Title: Tc00.1047053508411.10 (Cofilin/actin depolymerizing factor, putative), Trypanosoma cruzi

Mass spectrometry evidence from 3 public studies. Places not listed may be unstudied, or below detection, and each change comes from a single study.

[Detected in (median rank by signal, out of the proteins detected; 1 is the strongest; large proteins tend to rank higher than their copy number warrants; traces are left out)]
- cultured cells: #210 of 2600 (2 studies, 47 to 380)
- cultured cells: #220 of 1900 (1 study)
- cultured cells (Trypanosoma cruzi with Rattus norvegicus): #370 of 3100 (1 study)
- epimastigotes: #1900 of 7500 (1 study)
- amastigotes: #3200 of 4700 (1 study)

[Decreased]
- Trypanosoma cruzi Sylvio X10 cell culture-derived trypomastigotes from infected H9-C2 cardiomyocyte cultures vs Trypanosoma cruzi Sylvio X10 epimastigotes from axenic culture; cell-derived trypomastigotes vs epimastigotes: 1.3× (n=4)